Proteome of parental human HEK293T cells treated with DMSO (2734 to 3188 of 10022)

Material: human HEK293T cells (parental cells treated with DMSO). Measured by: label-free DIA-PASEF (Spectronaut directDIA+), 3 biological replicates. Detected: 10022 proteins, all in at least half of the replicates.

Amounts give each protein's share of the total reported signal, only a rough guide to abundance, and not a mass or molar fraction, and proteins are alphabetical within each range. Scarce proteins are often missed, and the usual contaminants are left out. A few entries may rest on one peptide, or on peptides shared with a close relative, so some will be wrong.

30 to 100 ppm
ABCB10; ACAD11; ACSL1; ACSL4; ACTR10; ADD3; AGTRAP; AHCTF1; AK4; AKT1; AKT1S1; ALDH16A1.
ALG6; ALG8; ANAPC1; ANAPC4; ANK2; ANKLE2; ANKZF1; ANXA4; AP1S2; APIP; APOBEC3C; ARHGEF2.
ARID1A; ARIH2; ARL2BP; ARL6IP1; ARMCX3; ARPC1B; ATL2; ATL3; ATP6V0A2; AUP1; BAIAP2; BANF1.
BCAT2; BCKDHA; BCL2L13; BCL7A; BCOR; BIRC6; BORCS6; BPTF; BRAT1; BROX; C1orf122; CASP3.
CASP7; CBL; CCDC12; CCDC134; CCDC43; CCDC50; CCNA2; CDC23; CDC25B; CDC42EP1; CDC45; CDK3.
CDK7; CEP43; CHAC2; CHAMP1; CHD1L; CHD8; CHEK1; CHEK2; CKAP2; CLCC1; CLGN; CLTB.
CMAS; CNOT10; COMMD9; COPS7A; CORO7; CPT2; CREG1; CRIPT; CSNK1D; CSTF2T; CTSA; CUTC.
CWF19L2; DAG1; DCAF13; DCAKD; DCK; DCP1A; DCTN5; DDX51; DHRS4; DHX38; DLG1; DMAP1.
DNMT3A; DPF2; DPH5; DRAP1; EARS2; ECD; EEA1; EGLN1; EHMT1; ELMOD2; EMILIN3; EPN1.
ERCC6L; ERGIC3; ERMP1; ETNK2; EXOC2; EXOC3; EXOC4; EXOC6; EXOC7; EXOSC7; FADS2; FAHD1.
FASTKD5; FBXO7; FDX1; FHOD1; FLOT1; FN3KRP; FOXC1; FTSJ1; FUCA2; FYTTD1; GABPA; GADD45GIP1.
GAK; GALNT1; GCFC2; GCLC; GGA3; GINS1; GNAI1; GNB1L; GNE; GOLPH3L; GOSR1; GOSR2.
GPD1L; GSPT2; GTF2B; HACL1; HAUS6; HIRIP3; HMCES; HMGN3; HS2ST1; HSF1; HTT; IFT25.
INTS11; IPO11; IRF2BP2; KDM2A; KHDRBS3; KIF3A; KLHDC4; KNTC1; LAMTOR2; LANCL2; LCLAT1; LDHAL6B.
LEO1; LIPA; LMAN2L; LNPEP; LNPK; LRATD2; LRBA; LSS; LTN1; LYPLAL1; LZIC; MACF1.
MAP1S; MAP2K4; MAP2K6; MAP7D1; MAPKAPK2; MARK2; MAX; ME1; MED1; MED20; MED26; MED30.
MEGF8; MEPCE; METTL2B; METTL3; MIA3; MIS18A; MKLN1; MLF2; MMTAG2; MON2; MORC2; MPHOSPH10.
MPP1; MRPL10; MRPL2; MRPL30; MRPL35; MRPL42; MRPL49; MRPL55; MRPS11; MRPS24; MRPS33; MRPS35.
MSH3; MSMO1; MT-ND4; MTFP1; MTMR1; MTPAP; MVD; MYL1/MYL3; MYO1C; NAA40; NAF1; NCK2.
NCKIPSD; NDRG2; NDUFA11; NDUFA2; NDUFC2; NDUFS4; NECAP1; NECAP2; NEDD8; NELFE; NFATC2IP; NFS1.
NFX1; NFYC; NIPBL; NIT1; NLGN4X/NLGN4Y; NOA1; NOL10; NOL9; NPTN; NQO2; NSA2; NT5C.
NT5C3A; NT5C3B; NUBP1; NUCKS1; NUDT1; NUDT11; NUDT16; NUDT19; NUDT3; NUDT9; OBSL1; ORC3.
ORC4; ORC5; OVCA2; P4HA2; PARD3; PATL1; PC; PCDHB2; PCM1; PDCD2L; PDS5B; PDXP.
PEX14; PFKFB2; PHIP; PIGS; PIK3C2A; PIK3R4; PIP4K2C; PKN1; PLA2G4A; POLD3; POLE3; POLR3A.
POLR3C; POLR3D; POLR3E; POP7; POU2F1; PPCS; PPP1R12A; PPP4R2; PPT2; PRIM1; PRKAG1; PRKCD.
PRKCI; PRP4K; PRPF38A; PRXL2A; PSAP; PSME4; PSMG2; PTBP2; PTBP3; PTDSS1; PTK2; PURA.
PUS7L; QNG1; RAB11FIP1; RAB23; RAB5A; RACGAP1; RAD18; RAF1; RAI14; RANBP9; RBBP9; RCOR1.
RGS10; RHOG; RHOT1; RIDA; RIMOC1; RING1; RIOK1; RIOX2; RMDN1; RNF181; ROCK2; RP2.
RPP38; RPP40; RPS19BP1; RRP7A; RRP8; RSRC2; RUFY1; S100A10; SBNO1; SCAF4; SCCPDH; SCRN2.
SCYL1; SDAD1; SDF4; SDHC; SEC24D; SEC62; SELENOI; SEPTIN8; SETD7; SH3GLB2; SH3PXD2B; SHPK.
SIK3; SKP2; SLC35B2; SLC5A6; SLTM; SLX9; SMAP2; SMARCA1; SMARCC2; SMARCD2; SNTB2; SNX4.
SOS2; SPTY2D1; SRA1; SRBD1; SRCAP; SREK1; STOM; STRN; STRN3; SUZ12; SYNE2; TAB1.
TASOR; TATDN1; TBC1D9B; TBCD; TDRD7; TFB2M; TFCP2; THG1L; THOC5; THUMPD3; TINF2; TJP2.
TM9SF4; TMEM126A; TMEM30A; TMEM70; TMX3; TNKS1BP1; TOE1; TPRKB; TRAPPC4; TRIM24; TRIM33; TRMT6.
TRPS1; TRUB1; TSEN34; TSPAN6; TSPO; TSPYL1; TSR2; TTC27; TTC7B; TUBGCP2; TUBGCP4; TUT7.
TWF1; TXNRD2; UBE3A; UFL1; UNG; USP22; USP24; USP4; UTP15; VAMP2; VASP; VEZT.
VKORC1; VPS26B; VPS33A; VPS33B; VPS45; VPS53; VRK3; VWA8; WASF1; WASHC4; WDR33; WDR70.
WDR75; WTAP; XAB2; XRN1; YJU2; YRDC; YTHDC1; ZBTB10; ZC3H4; ZNF622; ZNHIT2.